Proteasome adapter and scaffold protein ECM29 (ECPAS) in Homo sapiens (entries 1 to 229 of 917)

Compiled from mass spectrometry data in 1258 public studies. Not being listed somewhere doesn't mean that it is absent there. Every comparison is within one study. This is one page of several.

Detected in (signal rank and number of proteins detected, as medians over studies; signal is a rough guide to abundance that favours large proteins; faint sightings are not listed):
- MDA-MB-231-LM2 cells  no. 81 of 5600 (1 study)
- naive pluripotent stem cells  no. 72 of 4300 (1 study)
- NCI-H929 cells  no. 140 of 8500 (1 study)
- SK-MEL-2 cells  no. 130 of 6600 (1 study)
- osteosarcoma cells  no. 150 of 7100 (1 study)
- OCI-Ly1 cells  no. 160 of 7900 (1 study)
- MCF7 and T47D cells  no. 180 of 7400 (1 study)
- NCI-H1568 cells  no. 200 of 7200 (1 study)
- HFFF-TERT fibroblasts (Homo sapiens with human cytomegalovirus)  no. 190 of 5800 (1 study)
- THP-1 macrophages (Homo sapiens with Vaccinia virus)  no. 210 of 7200 (1 study)
- D283 Med cells  no. 250 of 9600 (1 study)
- testis  no. 200 of 5700 (1 study)
- SNU-C5 cells (Homo sapiens with Escherichia coli)  no. 260 of 9100 (1 study)
- GSC456 glioblastoma stem cells  no. 240 of 7000 (1 study)
- CHME3 cells  no. 180 of 3800 (1 study)
- endothelial cells  no. 200 of 4300 (1 study)
- ovarian clear cell carcinoma cells  no. 240 of 6100 (1 study)
- SNU-C5 cells  no. 280 of 8000 (1 study)
- cancer cell lines  no. 260 of 6900 (2 studies, 130 to 390)
- HCCLM3 cells  no. 240 of 5800 (1 study)
- fibroblasts (Homo sapiens with Murine respirovirus)  no. 310 of 7300 (1 study)
- urothelial cells (Homo sapiens with BK polyomavirus)  no. 330 of 7500 (1 study)
- low-grade serous ovarian cancer cells  no. 220 of 3400 (1 study)
- GP2d cells  no. 300 of 6200 (1 study)
- renal proximal tubular epithelial cells (Homo sapiens with BK polyomavirus)  no. 340 of 7500 (1 study)
- prostate tumor orthograft (Homo sapiens with Mus musculus)  no. 220 of 3000 (1 study)
- HFFF-TERT fibroblasts (Homo sapiens with Human betaherpesvirus 5)  no. 350 of 7000 (2 studies, 280 to 420)
- HFFF-TERT fibroblasts  no. 350 of 6900 (2 studies, 300 to 400)
- cervical squamous cell carcinoma cells  no. 340 of 6300 (1 study)
- stem cell-derived cerebral organoids  no. 320 of 5600 (1 study)
- iPSC-derived neuronal cells  no. 390 of 7600 (1 study)
- giant cell tumor of bone cells  no. 380 of 7000 (1 study)
- iPS cells  no. 260 of 3400 (5 studies, 230 to 1200)
- osteoblasts  no. 380 of 7100 (1 study)
- HFFF-TERT fibroblasts (Homo sapiens with Vaccinia virus)  no. 380 of 6900 (2 studies, 330 to 420)
- 1BR3-hTERT cells  no. 400 of 7400 (1 study)
- urothelial cells  no. 410 of 7500 (1 study)
- bone marrow mesenchymal stem cells  no. 350 of 5500 (2 studies, 300 to 410)
- renal proximal tubular epithelial cells  no. 410 of 7500 (1 study)
- 1321N1 cells  no. 490 of 11000 (1 study)
- A549 cells (Homo sapiens with Human adenovirus C serotype 5)  no. 360 of 5600 (1 study)
- lymphoblastoid cells  no. 290 of 3600 (2 studies, 150 to 430)
- NT2-D1 cells  no. 340 of 4800 (1 study)
- RKO cells  no. 360 of 5200 (9 studies, middle half 260 to 460)
- Panc 10.05 cells  no. 370 of 5500 (1 study)
- OECM-1 cells  no. 420 of 6700 (1 study)
- bladder cancer cell lines  no. 360 of 4900 (1 study)
- JJN-3 cells  no. 470 of 8400 (1 study)
- iPSC-derived neural cells  no. 460 of 8300 (1 study)
- mesangial cells  no. 420 of 6800 (1 study)
- embryoid bodies  no. 440 of 7200 (1 study)
- SNU-423 cells  no. 420 of 6600 (1 study)
- fibroblasts (Homo sapiens with human cytomegalovirus)  no. 430 of 6600 (1 study)
- NALM-6 cells  no. 480 of 8100 (1 study)
- LS180 cells  no. 560 of 11000 (1 study)
- Ewing sarcoma xenograft tumors (Homo sapiens with Mus musculus)  no. 400 of 5600 (1 study)
- RC-K8 cells  no. 480 of 7800 (1 study)
- A673 cells  no. 420 of 5900 (2 studies, 250 to 600)
- TEX cells  no. 450 of 6800 (1 study)
- cultured breast cell line  no. 470 of 6900 (1 study)
- MCF7-TR cells  no. 320 of 3100 (1 study)
- PSN1 cells  no. 540 of 8900 (1 study)
- RERF-LC-KJ cells  no. 330 of 3300 (1 study)
- PNT1A cells  no. 420 of 5300 (1 study)
- blood platelets  no. 360 of 3700 (2 studies, 200 to 520)
- glioma stem cells  no. 500 of 7000 (3 studies, 480 to 1300)
- pleura  no. 440 of 5500 (1 study)
- MEL202 R625G-DEG cells  no. 560 of 7900 (1 study)
- mammary epithelial and breast cancer cell lines  no. 420 of 4300 (1 study)
- tumor pericytes  no. 480 of 5600 (1 study)
- fibroblasts (Homo sapiens with Human betaherpesvirus 5)  no. 550 of 6900 (1 study)
- TIG-3 cells  no. 540 of 6700 (1 study)
- A549-hACE2 cells  no. 550 of 6700 (1 study)
- A549-hACE2 cells (Homo sapiens with Severe acute respiratory syndrome coronavirus 2)  no. 550 of 6700 (1 study)
- A549 cells (Homo sapiens with Influenza B virus)  no. 510 of 5300 (1 study)
- SCC13 cells  no. 460 of 4400 (1 study)
- UPMD2 cells  no. 400 of 3200 (1 study)
- embryonic stem cells  no. 600 of 7100 (6 studies, 250 to 1600)
- LS1034 cells  no. 640 of 7900 (1 study)
- placenta barrier model  no. 610 of 7000 (1 study)
- SW1710 cells  no. 360 of 2500 (1 study)
- 293T cells (Homo sapiens with Severe acute respiratory syndrome coronavirus 2)  no. 630 of 7600 (1 study)
- bone marrow stromal stem cells  no. 440 of 3700 (1 study)
- UPMM3 cells  no. 410 of 3200 (1 study)
- HCC827 cells  no. 500 of 4500 (2 studies, 450 to 540)
- EOL-1 cells  no. 580 of 5900 (1 study)
- MelJuSo cells  no. 540 of 5000 (2 studies, 490 to 580)
- induced pluripotent stem cells  no. 650 of 7000 (20 studies, middle half 500 to 860)
- urothelial tumoroids  no. 490 of 3800 (1 study)
- KG-1 cells  no. 640 of 6000 (1 study)
- HaCaT cells (Homo sapiens with Human alphaherpesvirus 1)  no. 630 of 5800 (1 study)
- ChiPS4 cells  no. 510 of 3900 (1 study)
- UPMM2 cells  no. 450 of 3000 (1 study)
- blood  no. 480 of 3400 (1 study)
- SUM159PT cells  no. 630 of 5600 (5 studies, 81 to 1400)
- H9 embryonic stem cells  no. 570 of 4600 (1 study)
- GAMG cells  no. 700 of 7000 (2 studies, 590 to 820)
- Ewing sarcoma cells  no. 720 of 7300 (1 study)
- Huh7 cells (Homo sapiens with SARS coronavirus)  no. 680 of 6500 (1 study)
- Huh7 cells (Homo sapiens with MERS coronavirus)  no. 710 of 6900 (1 study)
- C-28/I2 cells  no. 530 of 3800 (1 study)
- cultured cancer cells  no. 780 of 8300 (1 study)
- organotypic epidermis  no. 700 of 6700 (1 study)
- SKOV3-IP1 cells  no. 690 of 6300 (1 study)
- KBM-7 cells  no. 760 of 7500 (1 study)
- HFFF2 cells (Homo sapiens with Human betaherpesvirus 5)  no. 730 of 6800 (1 study)
- NCH82 cells  no. 450 of 2600 (1 study)
- hepatic progenitor cells  no. 510 of 3400 (1 study)
- BT-549 cells  no. 680 of 5900 (4 studies, 310 to 1300)
- A1847 cells  no. 590 of 4400 (1 study)
- cancer-associated fibroblasts  no. 730 of 6700 (2 studies, 120 to 1400)
- nasal epithelium ALI culture  no. 590 of 4300 (1 study)
- epidermis of skin equivalent  no. 550 of 3700 (1 study)
- KM12L4a cells  no. 680 of 5600 (1 study)
- retinal pigment epithelium  no. 770 of 7100 (1 study)
- nasal epithelium ALI culture (Homo sapiens with Severe acute respiratory syndrome coronavirus 2)  no. 600 of 4300 (1 study)
- JeKo-1 cells  no. 690 of 5500 (1 study)
- CD34+ hematopoietic stem/progenitor cells  no. 780 of 7000 (1 study)
- HFFF2 cells  no. 770 of 6700 (1 study)
- lentoid bodies  no. 880 of 8700 (1 study)
- UT-7 cells  no. 740 of 5900 (1 study)
- hTERT RPE-1 cells  no. 810 of 7100 (3 studies, 150 to 1400)
- QBI-293 cells  no. 810 of 7000 (1 study)
- WPMY-1 cells  no. 540 of 3100 (1 study)
- hepatocyte-like cells  no. 560 of 3300 (1 study)
- MDA-MB-468 cells  no. 680 of 4800 (4 studies, 92 to 1100)
- PLB-985 cells  no. 750 of 5900 (1 study)
- trophectoderm-like cells  no. 920 of 8600 (1 study)
- H1792 cells  no. 530 of 2900 (1 study)
- mesenchymal stem cells  no. 780 of 6300 (3 studies, 730 to 1500)
- K029A cells  no. 800 of 6600 (1 study)
- triple-negative breast cancer cells  no. 470 of 2300 (1 study)
- SW1990 cells  no. 830 of 7000 (1 study)
- KG-1a cells  no. 770 of 6000 (1 study)
- LNCaP AI cells  no. 830 of 6700 (1 study)
- 293T cells  no. 740 of 5400 (2 studies, 630 to 850)
- iPSC-derived myoblasts  no. 770 of 5700 (1 study)
- MM6 cells  no. 780 of 5900 (1 study)
- BJ fibroblasts  no. 510 of 2500 (1 study)
- H4 neuroglioma cells  no. 600 of 3500 (1 study)
- HUVEC-CS cells  no. 790 of 5900 (1 study)
- pancreatic stellate cells  no. 670 of 4200 (1 study)
- KMS-34 cells  no. 700 of 4700 (1 study)
- foreskin fibroblasts  no. 740 of 5100 (2 studies, 380 to 1100)
- A549-ACE2 cells (Homo sapiens with Severe acute respiratory syndrome coronavirus 2)  no. 780 of 5700 (3 studies, 730 to 1900)
- kidney cortex  no. 820 of 6200 (1 study)
- iPSC-derived retinal pigment epithelium  no. 910 of 7600 (1 study)
- SaOS-2 cells  no. 770 of 5400 (2 studies, 210 to 1300)
- A-498 cells  no. 770 of 5300 (2 studies, 280 to 1300)
- Kasumi-1 cells  no. 710 of 4500 (3 studies, 420 to 800)
- OCI-AML5 cells  no. 820 of 5900 (1 study)
- RS4;11 cells  no. 820 of 5800 (1 study)
- intestinal epithelial cell monolayers  no. 800 of 5500 (1 study)
- iPSC-derived cardiac cells  no. 890 of 6800 (1 study)
- NCI-H660 cells  no. 1100 of 9500 (1 study)
- SK-OV-3 cells  no. 720 of 4400 (4 studies, 460 to 2600)
- HFF-1 cells (Homo sapiens with Human betaherpesvirus 5)  no. 780 of 5100 (1 study)
- RT-112 cells  no. 560 of 2600 (1 study)
- HFF cells infected with parasites (Toxoplasma gondii with Homo sapiens)  no. 700 of 4000 (1 study)
- synovial membrane  no. 930 of 7000 (1 study)
- kidney tubulointerstitium  no. 920 of 6800 (1 study)
- VM-Cub-1 cells  no. 550 of 2400 (1 study)
- U1 cells (Homo sapiens with Human immunodeficiency virus 1)  no. 900 of 6400 (1 study)
- A549-ACE2 cells  no. 850 of 5700 (3 studies, 720 to 2000)
- RPE1 cells  no. 700 of 3800 (4 studies, 350 to 1300)
- fibroblasts  no. 860 of 5700 (6 studies, 310 to 2000)
- SNU-475 cells  no. 360 of 1000 (1 study)
- Mono-Mac-6 cells  no. 880 of 6000 (1 study)
- brain endothelial cells  no. 1100 of 8500 (1 study)
- MM.1S cells  no. 860 of 5600 (8 studies, middle half 490 to 1100)
- synovial fibroblasts  no. 880 of 6000 (1 study)
- ME-1 cells  no. 880 of 5800 (1 study)
- pericytes  no. 940 of 6500 (1 study)
- SD-1 cells  no. 890 of 5700 (1 study)
- lymphoma cell lines  no. 1100 of 9100 (1 study)
- SGBS preadipocytes  no. 600 of 2600 (1 study)
- white matter  no. 980 of 6900 (1 study)
- RD cells  no. 1000 of 7700 (2 studies, 730 to 1300)
- MRC-5 cells  no. 700 of 3500 (1 study)
- UM-UC-3 cells  no. 760 of 4100 (2 studies, 560 to 960)
- Hep3B2.1-7 cells  no. 960 of 6600 (1 study)
- KYSE-270 cells  no. 1100 of 8300 (1 study)
- N/TERT keratinocytes  no. 810 of 4700 (1 study)
- internal thoracic artery endothelial cells  no. 660 of 3000 (1 study)
- kidney endothelial cells  no. 1100 of 8500 (1 study)
- iPSC-derived neurons  no. 990 of 6800 (6 studies, 840 to 2600)
- dermal lymphatic endothelial cells  no. 830 of 4600 (1 study)
- Hs 578T cells  no. 910 of 5500 (1 study)
- dermal microvascular endothelial cells  no. 1000 of 6700 (2 studies, 300 to 1700)
- MDA-MB-231 cells  no. 810 of 4300 (34 studies, middle half 520 to 1100)
- HEK293A cells  no. 820 of 4400 (1 study)
- Huh7 cells (Homo sapiens with Severe acute respiratory syndrome coronavirus 2)  no. 950 of 5900 (2 studies, 740 to 1200)
- OCI-AML2 cells  no. 900 of 5200 (2 studies, 840 to 960)
- LNCaP cells  no. 880 of 5000 (8 studies, middle half 540 to 1100)
- CaOV3 cells  no. 880 of 5000 (1 study)
- BxPC-3 cells  no. 720 of 3300 (3 studies, 660 to 1200)
- lung endothelial cells  no. 1200 of 8500 (1 study)
- ML-2 cells  no. 960 of 5800 (1 study)
- skeletal muscle myotubes  no. 730 of 3400 (2 studies, 96 to 1400)
- Tig120 fibroblasts  no. 740 of 3500 (1 study)
- T24 cells  no. 960 of 5700 (3 studies, 140 to 1800)
- umbilical vein endothelial cells  no. 950 of 5600 (4 studies, 200 to 1600)
- Patu-T cells  no. 670 of 2800 (1 study)
- DAOY cells  no. 980 of 5900 (2 studies, 570 to 1400)
- C-33 A cells  no. 470 of 1400 (1 study)
- cholangiocytes  no. 1100 of 7500 (1 study)
- midbrain organoids  no. 1000 of 6300 (1 study)
- OPM-2 cells  no. 1200 of 8100 (1 study)
- VL-17A cells  no. 1000 of 6100 (1 study)
- A549 cells  no. 1000 of 6300 (26 studies, middle half 790 to 1800)
- pericytes (Homo sapiens with Human immunodeficiency virus 1 with Severe acute respiratory syndrome coronavirus 2)  no. 1100 of 6500 (1 study)
- MFM223 and MDA-MB-231 cells  no. 1100 of 6900 (1 study)
- HEL92.1.7 cells  no. 1000 of 5800 (1 study)
- U937 cells  no. 970 of 5400 (6 studies, 620 to 1300)
- LUHMES cells  no. 920 of 4700 (2 studies, 920 to 930)
- liver endothelial cells  no. 1200 of 8400 (1 study)
- AC16 cells (Homo sapiens with Severe acute respiratory syndrome coronavirus 2)  no. 890 of 4400 (1 study)
- blood outgrowth endothelial cells  no. 1200 of 8300 (1 study)
- prostate tumor xenograft  no. 520 of 1500 (1 study)
- peripheral blood mononuclear cells  no. 1100 of 6100 (4 studies, 820 to 2900)
- U2OS cells  no. 960 of 5000 (19 studies, middle half 700 to 1300)
- A375 cells  no. 1000 of 5800 (15 studies, middle half 510 to 1400)
- EGI-1 cells  no. 1000 of 5800 (1 study)
- NB1 cells  no. 1300 of 8300 (2 studies, 470 to 2000)
- H4 cells  no. 990 of 5100 (1 study)
- head and neck squamous cell carcinoma tumor  no. 1300 of 9200 (1 study)
- SCaBER cells  no. 1000 of 5400 (1 study)
- pancreatic neuroendocrine neoplasm  no. 1200 of 7000 (1 study)
- NT2 cells  no. 1100 of 6100 (2 studies, 750 to 1400)